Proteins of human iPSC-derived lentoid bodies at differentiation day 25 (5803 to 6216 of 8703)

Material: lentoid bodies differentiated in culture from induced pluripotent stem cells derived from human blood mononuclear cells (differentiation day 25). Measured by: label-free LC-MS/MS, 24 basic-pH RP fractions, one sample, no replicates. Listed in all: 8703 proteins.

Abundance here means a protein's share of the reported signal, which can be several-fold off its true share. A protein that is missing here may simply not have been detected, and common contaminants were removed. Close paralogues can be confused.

P4HTM (Transmembrane prolyl 4-hydroxylase): 6.8 ppm; NAV2 (Neuron navigator 2): 6.8 ppm; TARS3 (Threonine--tRNA ligase 2, cytoplasmic): 6.8 ppm; SH3BGRL2 (SH3 domain-binding glutamic acid-rich-like protein 2): 6.8 ppm; SCOC (Short coiled-coil protein): 6.8 ppm; RBM45 (RNA-binding protein 45): 6.8 ppm; B4GAT1 (Beta-1,4-glucuronyltransferase 1): 6.7 ppm; SKP2 (S-phase kinase-associated protein 2): 6.7 ppm; MPND (MPN domain-containing protein): 6.7 ppm.
BAP1 (Ubiquitin carboxyl-terminal hydrolase BAP1): 6.7 ppm; PI4K2B (Phosphatidylinositol 4-kinase type 2-beta): 6.7 ppm; SIL1 (Nucleotide exchange factor SIL1): 6.7 ppm; KANK4 (KN motif and ankyrin repeat domain-containing protein 4): 6.7 ppm; STARD13 (StAR-related lipid transfer protein 13): 6.7 ppm; CEP112 (Centrosomal protein of 112 kDa): 6.7 ppm; SEMA3C (Semaphorin-3C): 6.7 ppm; BAK1 (Bcl-2 homologous antagonist/killer): 6.7 ppm; MRC1 (Macrophage mannose receptor 1): 6.7 ppm.
PMF1 (Polyamine-modulated factor 1): 6.7 ppm; NARF (Nuclear prelamin A recognition factor): 6.7 ppm; SAMD1 (Sterile alpha motif domain-containing protein 1): 6.7 ppm; KLHL9/KLHL13 (Kelch-like protein 9): 6.7 ppm; GCFC2 (Intron Large complex component GCFC2): 6.7 ppm; EVI5 (Ecotropic viral integration site 5 protein homolog): 6.7 ppm; REL (Proto-oncogene c-Rel): 6.7 ppm; GRB10 (Growth factor receptor-bound protein 10): 6.7 ppm; TIMP2 (Metalloproteinase inhibitor 2): 6.7 ppm.
COMMD1 (COMM domain-containing protein 1): 6.7 ppm; GATC (Glutamyl-tRNA(Gln) amidotransferase subunit C, mitochondrial): 6.7 ppm; PLCG2 (1-phosphatidylinositol 4,5-bisphosphate phosphodiesterase gamma-2): 6.7 ppm; LDLRAP1 (Low density lipoprotein receptor adapter protein 1): 6.6 ppm; MAN2A2 (Alpha-mannosidase 2x): 6.6 ppm; MIB1 (E3 ubiquitin-protein ligase MIB1): 6.6 ppm; MPPED2 (Metallophosphoesterase MPPED2): 6.6 ppm; NT5C3A (Cytosolic 5'-nucleotidase 3A): 6.6 ppm; ATXN1L (Ataxin-1-like): 6.6 ppm.
IL1RAP (Interleukin-1 receptor accessory protein): 6.6 ppm; NDST1 (Bifunctional heparan sulfate N-deacetylase/N-sulfotransferase 1): 6.6 ppm; FN3K (Fructosamine-3-kinase): 6.6 ppm; DDHD1 (Phospholipase DDHD1): 6.6 ppm; METTL17 (Ribosome assembly protein METTL17, mitochondrial): 6.6 ppm; POLR3F (DNA-directed RNA polymerase III subunit RPC6): 6.6 ppm; GDF15 (Growth/differentiation factor 15): 6.6 ppm; ST3GAL1 (CMP-N-acetylneuraminate-beta-galactosamide-alpha-2,3-sialyltransferase 1): 6.6 ppm; LMF1 (Lipase maturation factor 1): 6.6 ppm.
SLX9 (Ribosome biogenesis protein SLX9 homolog): 6.6 ppm; LRRC8D (Volume-regulated anion channel subunit LRRC8D): 6.6 ppm; IL33 (Interleukin-33): 6.6 ppm; OSBPL3 (Oxysterol-binding protein-related protein 3): 6.6 ppm; TRIAP1 (TP53-regulated inhibitor of apoptosis 1): 6.6 ppm; TTC21B (Tetratricopeptide repeat protein 21B): 6.6 ppm; UBR3 (E3 ubiquitin-protein ligase UBR3): 6.6 ppm; DCBLD1 (Discoidin, CUB and LCCL domain-containing protein 1): 6.6 ppm; NSD1 (Histone-lysine N-methyltransferase, H3 lysine-36 specific): 6.6 ppm.
PHACTR2 (Phosphatase and actin regulator 2): 6.6 ppm; EFR3B (Protein EFR3 homolog B): 6.6 ppm; APOBEC3F (DNA dC->dU-editing enzyme APOBEC-3F): 6.5 ppm; TTI2 (TELO2-interacting protein 2): 6.5 ppm; CNOT6 (CCR4-NOT transcription complex subunit 6): 6.5 ppm; COA1 (Cytochrome c oxidase assembly factor 1 homolog): 6.5 ppm; AMOT (Angiomotin): 6.5 ppm; WNT2 (Protein Wnt-2): 6.5 ppm; PINX1 (PIN2/TERF1-interacting telomerase inhibitor 1): 6.5 ppm.
UCKL1 (Uridine-cytidine kinase-like 1): 6.5 ppm; TCAF2 (TRPM8 channel-associated factor 2): 6.5 ppm; RARS2 (Probable arginine--tRNA ligase, mitochondrial): 6.5 ppm; ZNF503 (Zinc finger protein 503): 6.5 ppm; SMCO3 (Single-pass membrane and coiled-coil domain-containing protein 3): 6.5 ppm; BCAR3 (Breast cancer anti-estrogen resistance protein 3): 6.5 ppm; SYNRG (Synergin gamma): 6.5 ppm; FAS (Tumor necrosis factor receptor superfamily member 6): 6.5 ppm; CA3 (Carbonic anhydrase 3): 6.4 ppm.
C1QTNF5 (Complement C1q tumor necrosis factor-related protein 5): 6.4 ppm; SLC20A2 (Sodium-dependent phosphate transporter 2): 6.4 ppm; PEX1 (Peroxisomal ATPase PEX1): 6.4 ppm; AMOTL1 (Angiomotin-like protein 1): 6.4 ppm; FUOM (Fucose mutarotase): 6.4 ppm; CLN3 (Battenin): 6.4 ppm; TEX2 (Testis-expressed protein 2): 6.4 ppm; CENPC (Centromere protein C): 6.4 ppm; PDF (Peptide deformylase, mitochondrial): 6.4 ppm.
NDUFAF3 (NADH dehydrogenase [ubiquinone] 1 alpha subcomplex assembly factor 3): 6.4 ppm; ENTPD5 (Nucleoside diphosphate phosphatase ENTPD5): 6.4 ppm; SH3D19 (SH3 domain-containing protein 19): 6.4 ppm; BOK (Bcl-2-related ovarian killer protein): 6.4 ppm; SIPA1L3 (Signal-induced proliferation-associated 1-like protein 3): 6.4 ppm; PTDSS2 (Phosphatidylserine synthase 2): 6.4 ppm; PAM (Peptidyl-glycine alpha-amidating monooxygenase): 6.4 ppm; RBMS3 (RNA-binding motif, single-stranded-interacting protein 3): 6.4 ppm; UBR7 (Putative E3 ubiquitin-protein ligase UBR7): 6.4 ppm.
CPE (Carboxypeptidase E): 6.4 ppm; RECQL5 (ATP-dependent DNA helicase Q5): 6.4 ppm; FBXO3 (F-box only protein 3): 6.4 ppm; FHIP1B (FHF complex subunit HOOK-interacting protein 1B): 6.4 ppm; GK/GK3 (Glycerol kinase): 6.3 ppm; GFRA1 (GDNF family receptor alpha-1): 6.3 ppm; SALL1 (Sal-like protein 1): 6.3 ppm; EBF3 (Transcription factor COE3): 6.3 ppm; ERO1B (ERO1-like protein beta): 6.3 ppm.
ORMDL1/ORMDL2 (ORM1-like protein 1): 6.3 ppm; SHKBP1 (SH3KBP1-binding protein 1): 6.3 ppm; DOLPP1 (Dolichyldiphosphatase 1): 6.3 ppm; MZT1 (Mitotic-spindle organizing protein 1): 6.3 ppm; GGT7 (Glutathione hydrolase 7): 6.3 ppm; ANAPC10 (Anaphase-promoting complex subunit 10): 6.3 ppm; EPB41L1 (Band 4.1-like protein 1): 6.3 ppm; COL2A1 (Collagen alpha-1(II) chain): 6.2 ppm; SNX16 (Sorting nexin-16): 6.2 ppm.
PLXNA2 (Plexin-A2): 6.2 ppm; CAAP1 (Caspase activity and apoptosis inhibitor 1): 6.2 ppm; POTEE/POTEF (POTE ankyrin domain family member E): 6.2 ppm; SEC22A (Vesicle-trafficking protein SEC22a): 6.2 ppm; DDX55 (ATP-dependent RNA helicase DDX55): 6.2 ppm; TTC13 (Tetratricopeptide repeat protein 13): 6.2 ppm; MED30 (Mediator of RNA polymerase II transcription subunit 30): 6.2 ppm; PLXNB1 (Plexin-B1): 6.2 ppm; SHROOM4 (Protein Shroom4): 6.2 ppm.
MGAT5 (Alpha-1,6-mannosylglycoprotein 6-beta-N-acetylglucosaminyltransferase A): 6.2 ppm; FASTKD5 (FAST kinase domain-containing protein 5, mitochondrial): 6.2 ppm; CHFR (E3 ubiquitin-protein ligase CHFR): 6.2 ppm; PPP2R3A (Serine/threonine-protein phosphatase 2A regulatory subunit B'' subunit alpha): 6.2 ppm; SCRN3 (Secernin-3): 6.2 ppm; TIMM22 (Mitochondrial import inner membrane translocase subunit Tim22): 6.2 ppm; NPR3 (Atrial natriuretic peptide receptor 3): 6.2 ppm; AP4E1 (AP-4 complex subunit epsilon-1): 6.2 ppm; HABP4 (Intracellular hyaluronan-binding protein 4): 6.2 ppm.
MAGED4 (Melanoma-associated antigen D4): 6.2 ppm; EPDR1 (Mammalian ependymin-related protein 1): 6.1 ppm; BBS7 (BBSome complex member BBS7): 6.1 ppm; PLCL1 (Inactive phospholipase C-like protein 1): 6.1 ppm; STARD3 (StAR-related lipid transfer protein 3): 6.1 ppm; PLSCR1 (Phospholipid scramblase 1): 6.1 ppm; SULT1C4 (Sulfotransferase 1C4): 6.1 ppm; RABL3 (Rab-like protein 3): 6.1 ppm; IFT22 (Intraflagellar transport protein 22 homolog): 6.1 ppm.
NFYB (Nuclear transcription factor Y subunit beta): 6.1 ppm; JMJD1C (Probable JmjC domain-containing histone demethylation protein 2C): 6.1 ppm; DTX3L (E3 ubiquitin-protein ligase DTX3L): 6.1 ppm; PLS1 (Plastin-1): 6.1 ppm; RBM38/RBM24 (RNA-binding protein 38): 6.1 ppm; EXOC3L4 (Exocyst complex component 3-like protein 4): 6.1 ppm; ZNF280C (Zinc finger protein 280C): 6.1 ppm; SGF29 (SAGA-associated factor 29): 6.1 ppm; UBTD1 (Ubiquitin domain-containing protein 1): 6.1 ppm.
SETD7 (Histone-lysine N-methyltransferase SETD7): 6.1 ppm; OXA1L (Mitochondrial inner membrane protein OXA1L): 6.1 ppm; KBTBD7 (Kelch repeat and BTB domain-containing protein 7): 6.1 ppm; HHIP (Hedgehog-interacting protein): 6.1 ppm; NAALAD2 (N-acetylated-alpha-linked acidic dipeptidase 2): 6.1 ppm; AURKB (Aurora kinase B): 6.1 ppm; COLEC12 (Collectin-12): 6.1 ppm; LCLAT1 (Lysocardiolipin acyltransferase 1): 6.1 ppm; NPRL2 (GATOR1 complex protein NPRL2): 6.1 ppm.
HLA-E (HLA class I histocompatibility antigen, alpha chain E): 6 ppm; PAN2 (PAN2-PAN3 deadenylation complex catalytic subunit PAN2): 6 ppm; CNRIP1 (CB1 cannabinoid receptor-interacting protein 1): 6 ppm; AMT (Aminomethyltransferase, mitochondrial): 6 ppm; CACUL1 (CDK2-associated and cullin domain-containing protein 1): 6 ppm; HMGXB4 (HMG domain-containing protein 4): 6 ppm; BLTP3A (Bridge-like lipid transfer protein family member 3A): 6 ppm; ZNF784 (Zinc finger protein 784): 6 ppm; OSTM1 (Osteopetrosis-associated transmembrane protein 1): 6 ppm.
FBXW9 (F-box/WD repeat-containing protein 9): 6 ppm; RSAD1 (Radical S-adenosyl methionine domain-containing protein 1, mitochondrial): 6 ppm; ADAMTSL4 (ADAMTS-like protein 4): 6 ppm; USP30 (Ubiquitin carboxyl-terminal hydrolase 30): 6 ppm; INTS11 (Integrator complex subunit 11): 6 ppm; NABP2 (SOSS complex subunit B1): 6 ppm; ADPRH (ADP-ribosylhydrolase ARH1): 6 ppm; KALRN (Kalirin): 6 ppm; TPD52L1 (Tumor protein D53): 6 ppm.
MINK1 (Misshapen-like kinase 1): 6 ppm; TENT5A (Terminal nucleotidyltransferase 5A): 6 ppm; GEMIN8 (Gem-associated protein 8): 6 ppm; GTF2H3 (General transcription factor IIH subunit 3): 6 ppm; DNAJC16 (DnaJ homolog subfamily C member 16): 5.9 ppm; PRDM11 (PR domain-containing protein 11): 5.9 ppm; NSUN4 (5-cytosine rRNA methyltransferase NSUN4): 5.9 ppm; PHLDB3 (Pleckstrin homology-like domain family B member 3): 5.9 ppm; DMAC1 (Distal membrane-arm assembly complex protein 1): 5.9 ppm.
UXT (Protein UXT): 5.9 ppm; PPP1R3D (Protein phosphatase 1 regulatory subunit 3D): 5.9 ppm; PKIG (cAMP-dependent protein kinase inhibitor gamma): 5.9 ppm; RIN2 (Ras and Rab interactor 2): 5.9 ppm; WNK3 (Serine/threonine-protein kinase WNK3): 5.9 ppm; RMDN2 (Regulator of microtubule dynamics protein 2): 5.9 ppm; MAN2C1 (Alpha-mannosidase 2C1): 5.9 ppm; TTC39B (Tetratricopeptide repeat protein 39B): 5.9 ppm; GPR180 (Integral membrane protein GPR180): 5.9 ppm.
TMEM168 (Transmembrane protein 168): 5.9 ppm; FKBPL (FK506-binding protein-like): 5.9 ppm; EPHB2 (Ephrin type-B receptor 2): 5.9 ppm; GSTA4 (Glutathione S-transferase A4): 5.9 ppm; GPN3 (GPN-loop GTPase 3): 5.9 ppm; AKTIP (AKT-interacting protein): 5.9 ppm; POLR1E (DNA-directed RNA polymerase I subunit RPA49): 5.9 ppm; UBE2F (NEDD8-conjugating enzyme UBE2F): 5.9 ppm; RHPN2 (Rhophilin-2): 5.9 ppm.
MOSPD2 (Motile sperm domain-containing protein 2): 5.9 ppm; SCML2 (Sex comb on midleg-like protein 2): 5.9 ppm; FAM110B (Protein FAM110B): 5.9 ppm; ZBTB10 (Zinc finger and BTB domain-containing protein 10): 5.9 ppm; EXOC6 (Exocyst complex component 6): 5.9 ppm; TIMM17B (Mitochondrial import inner membrane translocase subunit Tim17-B): 5.9 ppm; CYFIP2 (Cytoplasmic FMR1-interacting protein 2): 5.9 ppm; RRP36 (Ribosomal RNA processing protein 36 homolog): 5.8 ppm; OGFRL1 (Opioid growth factor receptor-like protein 1): 5.8 ppm.
DMAC2L (ATP synthase subunit s, mitochondrial): 5.8 ppm; DVL1/DVL1P1 (Segment polarity protein dishevelled homolog DVL-1): 5.8 ppm; ZC2HC1A (Zinc finger C2HC domain-containing protein 1A): 5.8 ppm; CRYL1 (Lambda-crystallin homolog): 5.8 ppm; UTP11 (Probable U3 small nucleolar RNA-associated protein 11): 5.8 ppm; SH3TC1 (SH3 domain and tetratricopeptide repeat-containing protein 1): 5.8 ppm; NDST2 (Bifunctional heparan sulfate N-deacetylase/N-sulfotransferase 2): 5.8 ppm; BRMS1L (Breast cancer metastasis-suppressor 1-like protein): 5.8 ppm; ATF2 (Cyclic AMP-dependent transcription factor ATF-2): 5.8 ppm.
ULK3 (Serine/threonine-protein kinase ULK3): 5.8 ppm; PGPEP1 (Pyroglutamyl-peptidase 1): 5.8 ppm; ENOSF1 (Mitochondrial enolase superfamily member 1): 5.8 ppm; NCAPG2 (Condensin-2 complex subunit G2): 5.8 ppm; DGUOK (Deoxyguanosine kinase, mitochondrial): 5.8 ppm; AUH (Methylglutaconyl-CoA hydratase, mitochondrial): 5.8 ppm; TTC7B (Tetratricopeptide repeat protein 7B): 5.8 ppm; ERCC8 (DNA excision repair protein ERCC-8): 5.8 ppm; PIGQ (Phosphatidylinositol N-acetylglucosaminyltransferase subunit Q): 5.8 ppm.
LIG4 (DNA ligase 4): 5.8 ppm; CD74 (HLA class II histocompatibility antigen gamma chain): 5.8 ppm; COA3 (Cytochrome c oxidase assembly factor 3 homolog, mitochondrial): 5.8 ppm; CRYAB (Alpha-crystallin B chain): 5.8 ppm; CAV2 (Caveolin-2): 5.8 ppm; AKT3 (RAC-gamma serine/threonine-protein kinase): 5.8 ppm; TMBIM1 (Protein lifeguard 3): 5.8 ppm; PTPMT1 (Phosphatidylglycerophosphatase and protein-tyrosine phosphatase 1): 5.8 ppm; CMKLR1 (Chemerin-like receptor 1): 5.7 ppm.
FGD6 (FYVE, RhoGEF and PH domain-containing protein 6): 5.7 ppm; SLC26A2 (Sulfate transporter): 5.7 ppm; RAB4B (Ras-related protein Rab-4B): 5.7 ppm; FAM120C (Constitutive coactivator of PPAR-gamma-like protein 2): 5.7 ppm; NUP42 (Nucleoporin NUP42): 5.7 ppm; PIK3R2 (Phosphatidylinositol 3-kinase regulatory subunit beta): 5.7 ppm; MED10 (Mediator of RNA polymerase II transcription subunit 10): 5.7 ppm; IRAK4 (Interleukin-1 receptor-associated kinase 4): 5.7 ppm; BCL7B (B-cell CLL/lymphoma 7 protein family member B): 5.7 ppm.
MLYCD (Malonyl-CoA decarboxylase, mitochondrial): 5.7 ppm; BAZ1A (Bromodomain adjacent to zinc finger domain protein 1A): 5.7 ppm; RPF1 (Ribosome production factor 1): 5.7 ppm; SMG7 (Nonsense-mediated mRNA decay factor SMG7): 5.7 ppm; KBTBD4 (Kelch repeat and BTB domain-containing protein 4): 5.7 ppm; RFT1 (Man(5)GlcNAc(2)-PP-dolichol translocation protein RFT1): 5.7 ppm; L2HGDH (L-2-hydroxyglutarate dehydrogenase, mitochondrial): 5.7 ppm; NAA20 (N-alpha-acetyltransferase 20): 5.7 ppm; DEPDC5 (GATOR1 complex protein DEPDC5): 5.7 ppm.
ZKSCAN8 (Zinc finger protein with KRAB and SCAN domains 8): 5.7 ppm; TONSL (Tonsoku-like protein): 5.7 ppm; POLQ (DNA polymerase theta): 5.7 ppm; CDC37L1 (Hsp90 co-chaperone Cdc37-like 1): 5.7 ppm; CABIN1 (Calcineurin-binding protein cabin-1): 5.7 ppm; LRP1B (Low-density lipoprotein receptor-related protein 1B): 5.7 ppm; CDK19 (Cyclin-dependent kinase 19): 5.7 ppm; TMEM131L (Transmembrane protein 131-like): 5.7 ppm; APOL2 (Apolipoprotein L2): 5.7 ppm.
C19orf25 (UPF0449 protein C19orf25): 5.7 ppm; FCHSD2 (F-BAR and double SH3 domains protein 2): 5.6 ppm; DAGLB (Diacylglycerol lipase-beta): 5.6 ppm; CDH3 (Cadherin-3): 5.6 ppm; SPATA18 (Mitochondria-eating protein): 5.6 ppm; CALB1 (Calbindin): 5.6 ppm; USP46/USP12 (Ubiquitin carboxyl-terminal hydrolase 46): 5.6 ppm; GPT2 (Alanine aminotransferase 2): 5.6 ppm; REEP6 (Receptor expression-enhancing protein 6): 5.6 ppm.
FAM118A (Protein FAM118A): 5.6 ppm; PIK3C2B (Phosphatidylinositol 4-phosphate 3-kinase C2 domain-containing subunit beta): 5.6 ppm; USP13 (Ubiquitin carboxyl-terminal hydrolase 13): 5.6 ppm; HMCES (Abasic site processing protein HMCES): 5.6 ppm; MLLT11 (Protein AF1q): 5.6 ppm; CNTNAP1 (Contactin-associated protein 1): 5.6 ppm; UXS1 (UDP-glucuronic acid decarboxylase 1): 5.6 ppm; POMGNT1 (Protein O-linked-mannose beta-1,2-N-acetylglucosaminyltransferase 1): 5.6 ppm; CTNNAL1 (Alpha-catulin): 5.6 ppm.
NOP10 (H/ACA ribonucleoprotein complex subunit 3): 5.6 ppm; GPR107 (Protein GPR107): 5.6 ppm; NIN (Ninein): 5.6 ppm; LPIN1 (Phosphatidate phosphatase LPIN1): 5.6 ppm; IFIT2 (Interferon-induced protein with tetratricopeptide repeats 2): 5.6 ppm; TSPAN9 (Tetraspanin-9): 5.6 ppm; PPP2R5B (Serine/threonine-protein phosphatase 2A 56 kDa regulatory subunit beta isoform): 5.6 ppm; BCL2L12 (Bcl-2-like protein 12): 5.6 ppm; TBC1D1 (TBC1 domain family member 1): 5.6 ppm.
COX15 (Heme A synthase COX15): 5.6 ppm; RIOK3 (Serine/threonine-protein kinase RIO3): 5.6 ppm; ALS2 (Alsin): 5.6 ppm; PKP4 (Plakophilin-4): 5.5 ppm; CLEC16A (Protein CLEC16A): 5.5 ppm; MLLT3 (Protein AF-9): 5.5 ppm; SYF2 (Pre-mRNA-splicing factor SYF2): 5.5 ppm; FAM168A (Protein FAM168A): 5.5 ppm; TCTN3 (Tectonic-3): 5.5 ppm.
TANGO6 (Transport and Golgi organization protein 6 homolog): 5.5 ppm; NHEJ1 (Non-homologous end-joining factor 1): 5.5 ppm; OCIAD2 (OCIA domain-containing protein 2): 5.5 ppm; COPRS (Coordinator of PRMT5 and differentiation stimulator): 5.5 ppm; PKNOX1 (Homeobox protein PKNOX1): 5.5 ppm; GTF2IRD1 (General transcription factor II-I repeat domain-containing protein 1): 5.5 ppm; SP100 (Nuclear autoantigen Sp-100): 5.5 ppm; QSER1 (Glutamine and serine-rich protein 1): 5.5 ppm; ZNF217 (Zinc finger protein 217): 5.5 ppm.
CNOT6L (CCR4-NOT transcription complex subunit 6-like): 5.5 ppm; RFLNB (Refilin-B): 5.5 ppm; DDR2 (Discoidin domain-containing receptor 2): 5.5 ppm; FOXRED1 (FAD-dependent oxidoreductase domain-containing protein 1): 5.5 ppm; CTTNBP2 (Cortactin-binding protein 2): 5.5 ppm; PKIB (cAMP-dependent protein kinase inhibitor beta): 5.5 ppm; RPGRIP1L (Protein fantom): 5.5 ppm; SLC25A15 (Mitochondrial ornithine transporter 1): 5.5 ppm; KLF12 (Krueppel-like factor 12): 5.4 ppm.
AP5S1 (AP-5 complex subunit sigma-1): 5.4 ppm; AHR (Aryl hydrocarbon receptor): 5.4 ppm; BCAP29 (B-cell receptor-associated protein 29): 5.4 ppm; ZNF8 (Zinc finger protein 8): 5.4 ppm; TRHDE (Thyrotropin-releasing hormone-degrading ectoenzyme): 5.4 ppm; MEGF8 (Multiple epidermal growth factor-like domains protein 8): 5.4 ppm; ZSCAN21 (Zinc finger and SCAN domain-containing protein 21): 5.4 ppm; ACE (Angiotensin-converting enzyme): 5.4 ppm; ARID4A (AT-rich interactive domain-containing protein 4A): 5.4 ppm.
DHX32 (Putative pre-mRNA-splicing factor ATP-dependent RNA helicase DHX32): 5.4 ppm; SYNGR2 (Synaptogyrin-2): 5.4 ppm; NOS1AP (Carboxyl-terminal PDZ ligand of neuronal nitric oxide synthase protein): 5.4 ppm; NECAP1 (Adaptin ear-binding coat-associated protein 1): 5.4 ppm; CPTP (Ceramide-1-phosphate transfer protein): 5.4 ppm; ERG (Transcriptional regulator ERG): 5.4 ppm; SEPTIN4 (Septin-4): 5.4 ppm; CDAN1 (Codanin-1): 5.4 ppm; CEP43 (Centrosomal protein 43): 5.4 ppm.
SHROOM3 (Protein Shroom3): 5.4 ppm; HID1 (Protein HID1): 5.4 ppm; CEP290 (Centrosomal protein of 290 kDa): 5.4 ppm; HAND2 (Heart- and neural crest derivatives-expressed protein 2): 5.4 ppm; HTATIP2 (Protein HTATIP2): 5.4 ppm; AGTPBP1 (Cytosolic carboxypeptidase 1): 5.3 ppm; HUS1 (Checkpoint protein HUS1): 5.3 ppm; KCTD5 (BTB/POZ domain-containing protein KCTD5): 5.3 ppm; ANKRD11 (Ankyrin repeat domain-containing protein 11): 5.3 ppm.
TMEM115 (Transmembrane protein 115): 5.3 ppm; ATPAF2 (ATP synthase mitochondrial F1 complex assembly factor 2): 5.3 ppm; ADGRE5 (Adhesion G protein-coupled receptor E5): 5.3 ppm; NHS (Actin remodeling regulator NHS): 5.3 ppm; PMM1 (Phosphomannomutase 1): 5.3 ppm; METAP1D (Methionine aminopeptidase 1D, mitochondrial): 5.3 ppm; GNPTG (N-acetylglucosamine-1-phosphotransferase subunit gamma): 5.3 ppm; TUBA4A (Tubulin alpha-4A chain): 5.3 ppm; UNG (Uracil-DNA glycosylase): 5.3 ppm.
PDK1 ([Pyruvate dehydrogenase (acetyl-transferring)] kinase isozyme 1, mitochondrial): 5.3 ppm; KDM1B (Lysine-specific histone demethylase 2): 5.3 ppm; UBL5 (Ubiquitin-like protein 5): 5.3 ppm; C15orf40 (UPF0235 protein C15orf40): 5.3 ppm; POLR2J3/POLR2J2/POLR2J (DNA-directed RNA polymerase II subunit RPB11-b2): 5.3 ppm; PCMTD2 (Protein-L-isoaspartate O-methyltransferase domain-containing protein 2): 5.3 ppm; NFYC (Nuclear transcription factor Y subunit gamma): 5.3 ppm; SMUG1 (Single-strand selective monofunctional uracil DNA glycosylase): 5.3 ppm; ZAP70 (Tyrosine-protein kinase ZAP-70): 5.3 ppm.
ANKRD27 (Ankyrin repeat domain-containing protein 27): 5.3 ppm; TSPAN13 (Tetraspanin-13): 5.3 ppm; ERCC1 (DNA excision repair protein ERCC-1): 5.3 ppm; RWDD2A (RWD domain-containing protein 2A): 5.2 ppm; RWDD4 (RWD domain-containing protein 4): 5.2 ppm; MSRA (Mitochondrial peptide methionine sulfoxide reductase): 5.2 ppm; FBXO21 (F-box only protein 21): 5.2 ppm; YEATS2 (YEATS domain-containing protein 2): 5.2 ppm; SUZ12 (Polycomb protein SUZ12): 5.2 ppm.
MPHOSPH6 (M-phase phosphoprotein 6): 5.2 ppm; PABPC4L (Polyadenylate-binding protein 4-like): 5.2 ppm; NDUFB5 (NADH dehydrogenase [ubiquinone] 1 beta subcomplex subunit 5, mitochondrial): 5.2 ppm; GDPD1 (Lysophospholipase D GDPD1): 5.2 ppm; ITPR3 (Inositol 1,4,5-trisphosphate-gated calcium channel ITPR3): 5.2 ppm; SFXN4 (Sideroflexin-4): 5.2 ppm; SLU7 (Pre-mRNA-splicing factor SLU7): 5.2 ppm; OIT3 (Oncoprotein-induced transcript 3 protein): 5.2 ppm; CCNL1 (Cyclin-L1): 5.2 ppm.
COX11 (Cytochrome c oxidase assembly protein COX11, mitochondrial): 5.2 ppm; AXL (Tyrosine-protein kinase receptor UFO): 5.2 ppm; MED6 (Mediator of RNA polymerase II transcription subunit 6): 5.2 ppm; ACOT11 (Acyl-coenzyme A thioesterase 11): 5.2 ppm; SPOUT1 (28S rRNA (uridine-N(3))-methyltransferase): 5.2 ppm; MMTAG2 (Multiple myeloma tumor-associated protein 2): 5.2 ppm; SENP1 (Sentrin-specific protease 1): 5.2 ppm; MAEA (E3 ubiquitin-protein transferase MAEA): 5.2 ppm; TTK (Dual specificity protein kinase TTK): 5.2 ppm.
CNTN4 (Contactin-4): 5.2 ppm; METTL9 (Protein-L-histidine N-pros-methyltransferase): 5.2 ppm; DNAJC21 (DnaJ homolog subfamily C member 21): 5.2 ppm; HAUS5 (HAUS augmin-like complex subunit 5): 5.2 ppm; ARHGAP23 (Rho GTPase-activating protein 23): 5.2 ppm; LENG9 (Leukocyte receptor cluster member 9): 5.2 ppm; ASB6 (Ankyrin repeat and SOCS box protein 6): 5.2 ppm; MTARC1 (Mitochondrial amidoxime-reducing component 1): 5.2 ppm; SDSL (Serine dehydratase-like): 5.1 ppm.
YRDC (Threonylcarbamoyl-AMP synthase): 5.1 ppm; RPS6KA6 (Ribosomal protein S6 kinase alpha-6): 5.1 ppm; FAM83H (Protein FAM83H): 5.1 ppm; BIN3 (Bridging integrator 3): 5.1 ppm; SMN1 (Survival motor neuron protein): 5.1 ppm; SLC38A2 (Sodium-coupled neutral amino acid symporter 2): 5.1 ppm; DTD1 (D-aminoacyl-tRNA deacylase 1): 5.1 ppm; PCDHGB6/PCDHGB7/PCDHGB2 (Protocadherin gamma-B6): 5.1 ppm; RWDD3 (RWD domain-containing protein 3): 5.1 ppm.
ECD (Protein ecdysoneless homolog): 5.1 ppm; RGS12 (Regulator of G-protein signaling 12): 5.1 ppm; RHOBTB3 (Rho-related BTB domain-containing protein 3): 5.1 ppm; TATDN3 (Deoxyribonuclease TATDN3): 5.1 ppm; MRAS (Ras-related protein M-Ras): 5.1 ppm; KCTD16 (BTB/POZ domain-containing protein KCTD16): 5.1 ppm; AKAP5 (A-kinase anchor protein 5): 5.1 ppm; RUNX1 (Runt-related transcription factor 1): 5.1 ppm; ZBED1 (E3 SUMO-protein ligase ZBED1): 5.1 ppm.